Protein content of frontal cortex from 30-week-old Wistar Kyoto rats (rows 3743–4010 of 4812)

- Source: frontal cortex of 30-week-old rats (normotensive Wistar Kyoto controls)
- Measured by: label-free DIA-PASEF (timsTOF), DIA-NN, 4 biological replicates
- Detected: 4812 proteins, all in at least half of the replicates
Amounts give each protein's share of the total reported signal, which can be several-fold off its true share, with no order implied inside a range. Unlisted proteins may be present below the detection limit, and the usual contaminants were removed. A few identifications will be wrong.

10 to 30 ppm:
Abcf3 (ATP-binding cassette sub-family F member 3); Acadsb (Short/branched chain specific acyl-CoA dehydrogenase, mitochondrial); Aif1 (Allograft inflammatory factor 1); Akr1c15 (Aldo-keto reductase family 1 member C15); Akt1 (RAC-alpha serine/threonine-protein kinase); Alpl (Alkaline phosphatase, tissue-nonspecific isozyme); Ankrd34a (Ankyrin repeat domain-containing protein 34A); Ankrd49 (Ankrd49 protein); Ano8 (Isoform of A0A8I6GCQ3, Anoctamin); Apip (Methylthioribulose-1-phosphate dehydratase); Appl2 (DCC-interacting protein 13-beta); Arih2 (RBR-type E3 ubiquitin transferase); Arl1 (ADP-ribosylation factor-like protein 1); Armc6 (Armadillo repeat containing 6); Armcx3 (Armadillo repeat-containing X-linked protein 3); Arvcf (Splicing regulator ARVCF); Asph (Isoform of A0A096MKE0, Aspartate-beta-hydroxylase); Asphd1 (Aspartate beta-hydroxylase domain containing 1); Atg2a (Isoform of D3ZT64, Autophagy related 2A); Atg5 (Autophagy protein 5); Bloc1s1 (Biogenesis of lysosome-related organelles complex 1 subunit 1); Bod1 (Biorientation of chromosomes in cell division protein 1); Cacna2d3 (Voltage-dependent calcium channel subunit alpha-2/delta-3); Cacnb3 (Voltage-dependent L-type calcium channel subunit beta-3); Cacng2 (Voltage-dependent calcium channel gamma-2 subunit); Capn1 (Calpain-1 catalytic subunit); Cav1 (Caveolin-1); Cavin3 (Caveolae-associated protein 3); Ccdc28a (Isoform of A0A8I6AU21, Coiled-coil domain containing 28A); Cdc37l1 (Hsp90 co-chaperone Cdc37-like 1).
Cdk17 (Cyclin-dependent kinase 17); Celsr2 (Cadherin EGF LAG seven-pass G-type receptor 2); Cers6 (Isoform of A0A8I6A742, Ceramide synthase 6); Cfap58 (Cilia and flagella associated protein 58); Cfdp1 (Craniofacial development protein 1); Chm (Rab proteins geranylgeranyltransferase component A 1); Chmp2a (Isoform of A0A8I5ZY10, Charged multivesicular body protein 2A); Ciao1 (Probable cytosolic iron-sulfur protein assembly protein CIAO1); Cnnm2 (Metal transporter CNNM2); Coa6 (Cytochrome c oxidase assembly factor 6); Coa7 (Cytochrome c oxidase assembly factor 7); Cog3 (Isoform of Q5XHZ8, Conserved oligomeric Golgi complex subunit 3); Coq7 (NADPH-dependent 3-demethoxyubiquinone 3-hydroxylase, mitochondrial); Cpeb4 (Cytoplasmic polyadenylation element binding protein 4); Cpsf7 (Cleavage and polyadenylation specificity factor subunit 7); Crppa (D-ribitol-5-phosphate cytidylyltransferase); Ctr9 (Isoform of G3V897, CTR9 homolog, Paf1/RNA polymerase II complex component); Daam2 (Dishevelled associated activator of morphogenesis 2); Dap3 (Isoform of A0A0G2K264, Small ribosomal subunit protein mS29); Dapk3 (Death-associated protein kinase 3); Ddi2 (DNA damage inducible 1 homolog 2); Dgkg (Diacylglycerol kinase gamma); Dhx9 (RNA helicase); Dlgap4 (Disks large-associated protein 4); Dnajb12 (DnaJ heat shock protein family (Hsp40) member B12); Dnajb5 (DnaJ heat shock protein family (Hsp40) member B5); Dnajc19 (Isoform of A0A8I5ZWI8, DnaJ heat shock protein family (Hsp40) member C19); Dnajc3 (DnaJ homolog subfamily C member 3); Dnajc8 (DnaJ homolog subfamily C member 8); Dock9 (Isoform of Q63603, Dedicator of cytokinesis 9).
Dohh (Deoxyhypusine hydroxylase); Drg1 (Isoform of A0A8J8YRV3, Developmentally regulated GTP binding protein 1); Dtx3 (E3 ubiquitin-protein ligase); Ebag9 (Receptor-binding cancer antigen expressed on SiSo cells); Echdc2 (Isoform of D3ZIL6, Enoyl CoA hydratase domain containing 2); Edc3 (Enhancer of mRNA-decapping protein 3); Edc4 (Enhancer of mRNA-decapping protein 4); Efnb1 (Ephrin-B1); Eif4a3 (Eukaryotic initiation factor 4A-III); Elp4 (Isoform of F1M086, Elongator complex protein 4); Epha5 (Ephrin type-A receptor 5); Ephb2 (Isoform of F1MAJ0, receptor protein-tyrosine kinase); Erlec1 (Endoplasmic reticulum lectin); Extl2 (Exostosin-like glycosyltransferase 2); Fam107a (Actin-associated protein FAM107A); Fam98c (Isoform of F1LQ27, Family with sequence similarity 98, member C); Frmd8 (FERM domain-containing protein 8); Fxr1 (RNA-binding protein FXR1); Gab1 (Isoform of D3ZAL7, GRB2-associated binding protein 1); Gba2 (Non-lysosomal glucosylceramidase); Gbf1 (Golgi brefeldin A resistant guanine nucleotide exchange factor 1); Ggt1 (Glutathione hydrolase 1 proenzyme); Gns (Isoform of Q32KJ5, N-acetylglucosamine-6-sulfatase); Golga5 (Golgin subfamily A member 5); Golga7 (Golgin subfamily A member 7); Gorasp2 (Golgi reassembly-stacking protein 2); Gramd4 (GRAM domain containing 4); Grik3 (Glutamate receptor ionotropic, kainate 3); Grin2b (Glutamate receptor ionotropic, NMDA 2B); Gspt2 (G1 to S phase transition 2).
Hhatl (Isoform of D4A9P9, Hedgehog acyltransferase-like); Hmgb2 (High mobility group protein B2); Hopx (Homeodomain-only protein); Hp (Haptoglobin); Hs1bp3 (HCLS1 binding protein 3); Htatsf1 (HIV-1 Tat specific factor 1); Igf1r (Insulin-like growth factor 1 receptor); Inpp5j (Phosphatidylinositol 4,5-bisphosphate 5-phosphatase A); Iqsec2 (Isoform of A0A8I6GKX8, IQ motif and Sec7 domain ArfGEF 2); Iqsec3 (IQ motif and SEC7 domain-containing protein 3); Itga7 (Integrin alpha-7); Itgam (Isoform of Q9QYE7, Integrin subunit alpha M); Jagn1 (Protein jagunal homolog 1); Kcnd2 (A-type voltage-gated potassium channel KCND2); Ksr2 (Isoform of A0A8I6G920, non-specific serine/threonine protein kinase); Lamp1 (Lysosome-associated membrane glycoprotein 1); Lamtor4 (Isoform of D4AD29, Ragulator complex protein LAMTOR4); Lias (Lipoyl synthase, mitochondrial); Limch1 (Isoform of A0A8I6AJT8, LIM and calponin homology domains 1); LOC100362814 (RIKEN cDNA D430041D05 gene); LOC108348180 (Isoform of A0A8I6AW91, Signal recognition particle subunit SRP72); Lpp (Lipoma-preferred partner homolog); Lrfn5 (Leucine-rich repeat and fibronectin type-III domain-containing protein 5); Lrp1b (LDL receptor related protein 1B); Lrrc75a (Leucine rich repeat containing 75A); Lrrtm2 (Leucine-rich repeat transmembrane neuronal protein 2); Lsm2 (Isoform of A6KTP7, U6 snRNA-associated Sm-like protein LSm2); Lynx1 (Ly6/neurotoxin 1); Lyrm7 (Complex III assembly factor LYRM7); Lztfl1 (Leucine zipper transcription factor-like protein 1).
Mapk14 (Mitogen-activated protein kinase 14); Marcksl1 (MARCKS-related protein); Mars2 (Methionine--tRNA ligase, mitochondrial); Mia2 (MIA SH3 domain ER export factor 2); Mief1 (Mitochondrial dynamics protein MID51); Mlc1 (Modulator of VRAC current 1); Mmab (Isoform of A0A8I5ZM23, Metabolism of cobalamin associated B); Mms19 (Isoform of M0R6T4, MMS19 nucleotide excision repair protein); Morn4 (MORN repeat-containing protein 4); Mospd2 (Motile sperm domain containing 2); Mphosph8 (Isoform of G3V8T1, Poly (ADP-ribose) polymerase family, member 4); Mre11 (Double-strand break repair protein MRE11); mrpl11 (Isoform of Q5XIE3, Mitochondrial ribosomal protein L11); Mrpl14 (Large ribosomal subunit protein uL14m); Mrpl28 (Large ribosomal subunit protein bL28m); Mrpl35 (Isoform of A0A8I5ZYT3, Large ribosomal subunit protein bL35m); Mrpl40 (Large ribosomal subunit protein mL40); Mrpl9 (Large ribosomal subunit protein bL9m); Mrps22 (Mitochondrial ribosomal protein S22); Mrps5 (Isoform of D3ZYT2, Mitochondrial ribosomal protein S5); Mta3 (Isoform of A0A8I5ZYK6, Metastasis associated 1 family, member 3); Mtrf1l (Peptide chain release factor 1-like, mitochondrial); Mylk (Isoform of D3ZFU9, Myosin light chain kinase, smooth muscle); Naa10 (Isoform of A0A8I6A9B2, N-terminal amino-acid N(alpha)-acetyltransferase NatA); Naa20 (N(alpha)-acetyltransferase 20, NatB catalytic subunit); Nanp (N-acylneuraminate-9-phosphatase); Naprt (Nicotinate phosphoribosyltransferase); Nemf (Isoform of A0A8I6A9M7, Nuclear export mediator factor); Nkiras1 (NFKB inhibitor interacting Ras-like 1); Nlgn1 (Neuroligin-1).
Nrbp1 (Isoform of A0A8I6GAD6, Nuclear receptor binding protein 1); Nup214 (Nucleoporin 214); Nup43 (LOC683983 protein); Nup58 (Nucleoporin p58/p45); Osbpl3 (Isoform of D3ZHZ3, Oxysterol-binding protein); Osbpl6 (Oxysterol-binding protein); Osbpl9 (Isoform of F1LRE5, Oxysterol-binding protein); Ostf1 (Osteoclast-stimulating factor 1); Otub2 (Isoform of D3ZAR8, ubiquitinyl hydrolase 1); Otud6b (ubiquitinyl hydrolase 1); Oxsr1 (Serine/threonine-protein kinase OSR1); Palmd (Palmdelphin); Pals1 (Protein PALS1); Parp1 (Poly [ADP-ribose] polymerase 1); Pcdh8 (Protocadherin-8); Pdzd8 (PDZ domain containing 8); Pef1 (Peflin); Pgm5 (Phosphoglucomutase-like protein 5); Phykpl (Isoform of A0A8J8XD81, 5-phosphohydroxy-L-lysine phospho-lyase); Pigk (Isoform of A6HWM4, GPI-anchor transamidase); Pih1d1 (PIH1 domain-containing protein 1); Pik3ca (Phosphatidylinositol 4,5-bisphosphate 3-kinase catalytic subunit alpha isoform); Plekhm2 (Isoform of D4A932, Pleckstrin homology and RUN domain containing M2); Pls1 (Plastin 1); Pnma8b (PNMA family member 8B); Podxl (Podocalyxin); Pofut2 (GDP-fucose protein O-fucosyltransferase 2); Poglut3 (Protein O-glucosyltransferase 3); Polr2i (DNA-directed RNA polymerase subunit); Ppfia4 (Liprin-alpha-4).
Ppig (Peptidyl-prolyl cis-trans isomerase G); Ppox (Amine oxidase); Ppp1r13b (Protein phosphatase 1, regulatory subunit 13B); Ppp2r2c (Serine/threonine-protein phosphatase 2A 55 kDa regulatory subunit B gamma isoform); Prelp (Prolargin); Prodh (Proline dehydrogenase); Prpf3 (U4/U6 small nuclear ribonucleoprotein Prp3); Prpf31 (U4/U6 small nuclear ribonucleoprotein Prp31); Prpf40a (Pre-mRNA processing factor 40 homolog A); Prpf6 (Pre-mRNA-processing factor 6); Prr36 (Proline rich 36); Prrc2c (Proline-rich coiled-coil 2C); Ptcd3 (Isoform of A0A8I6ANU2, Small ribosomal subunit protein mS39); Ptgr3 (Zinc binding alcohol dehydrogenase, domain containing 2); Ptpn12 (Isoform of G3V7Q4, Tyrosine-protein phosphatase non-receptor type 12); Q642A4 (UPF0598 protein C8orf82 homolog); Rab11fip2 (Isoform of A0A8I6AF99, RAB11 family interacting protein 2); Rab3b (Ras-related protein Rab-3B); Rabggtb (Geranylgeranyl transferase type-2 subunit beta); Rbm4b (RNA-binding protein 4B); Rbmxl1/Rbmxrtl (RNA binding motif protein, X-linked-like-1); Rell2 (RELT-like protein 2); Reps1 (Isoform of A0A8I6GJC5, RALBP1 associated Eps domain containing 1); RGD1306941 (Similar to CG31122-PA); RGD1310429 (Similar to Protein Njmu-R1); Rig1 (Isoform of D4ADT5, RNA helicase); Rims3 (Regulating synaptic membrane exocytosis protein 3); Rnasel (Ribonuclease L); Robo1 (Roundabout homolog 1); Sash1 (Isoform of A0A8I6GLI1, SAM and SH3 domain containing 1).
Satb2 (Isoform of A0A8I6AHD9, DNA-binding protein SATB); Scd1/Scd2 (Acyl-CoA desaturase 1); Sdhd (Succinate dehydrogenase [ubiquinone] cytochrome b small subunit, mitochondrial); Sema4d (Semaphorin 4D); Serpina1 (Alpha-1-antiproteinase); Serpina3k (Serine protease inhibitor A3K); Serpinb1a (Leukocyte elastase inhibitor A); Serpinh1 (Serpin H1); Sez6 (Isoform of F1MA42, Seizure related 6 homolog); Sf3b6 (Splicing factor 3B, subunit 6); Sgpl1 (Sphingosine-1-phosphate lyase 1); Sh2b1 (SH2B adapter protein 1); Shank3 (SH3 and multiple ankyrin repeat domains protein 3); Slc16a1 (Monocarboxylate transporter 1); Slc22a23 (Solute carrier family 22 member 23); Slc25a51 (Mitochondrial nicotinamide adenine dinucleotide transporter SLC25A51); Slc43a2 (Isoform of D3ZDC2, Solute carrier family 43 member 2); Slc4a8 (Electroneutral sodium bicarbonate exchanger 1); Slc6a4 (Sodium-dependent serotonin transporter); Smc1a (Structural maintenance of chromosomes protein 1A); Snapin (SNARE-associated protein Snapin); Snrk (SNF-related serine/threonine-protein kinase); Snrpa (U1 small nuclear ribonucleoprotein A); Snrpn (Small nuclear ribonucleoprotein-associated protein N); Snx7 (Sorting nexin 7); Specc1 (Sperm antigen with calponin homology and coiled-coil domains 1); Ssr3 (Translocon-associated protein subunit gamma); Stim2 (Stromal interaction molecule 2); Syt13 (Synaptotagmin-13); Taok2 (Serine/threonine-protein kinase TAO2).
Tapt1 (Isoform of D4A533, Transmembrane anterior posterior transformation 1); Tbck (TBC1 domain containing kinase); Tcea1 (Transcription elongation factor A protein 1); Tceal1 (Transcription elongation factor A protein-like 1); Tex264 (Testis expressed 264); Thnsl1 (Threonine synthase-like 1); Thsd7a (Thrombospondin type 1 domain containing 7A); Tmcc2 (Transmembrane and coiled-coil domain family 2); Tmem87a (Isoform of A0A8I6GIL4, Transmembrane protein 87A); Tnfaip8 (Isoform of A0A0G2K2P3, TNF alpha induced protein 8); Top1 (DNA topoisomerase 1); Tpgs1 (Tubulin polyglutamylase complex subunit 1); Tph2 (Tryptophan 5-hydroxylase 2); Tub (Tubby protein homolog); Ube2g2 (Isoform of B2RYD0, Ubiquitin-conjugating enzyme E2G 2); Ublcp1 (Ubiquitin-like domain-containing CTD phosphatase 1); Uckl1 (Isoform of A0A8I5ZVU1, Uridine-cytidine kinase); Usp19 (Ubiquitin carboxyl-terminal hydrolase 19); Usp8 (ubiquitinyl hydrolase 1); Vamp4 (Vesicle-associated membrane protein 4); Vhl (von Hippel-Lindau disease tumor suppressor); Vmp1 (Vacuole membrane protein 1); Vps36 (Vacuolar protein-sorting-associated protein 36); Wdr5 (WD repeat-containing protein 5); Wwox (WW domain-containing oxidoreductase); Zfp330 (Zinc finger protein 330); Zpr1 (Isoform of A0A8I6AUQ7, ZPR1 zinc finger); Zw10 (Centromere/kinetochore protein zw10 homolog).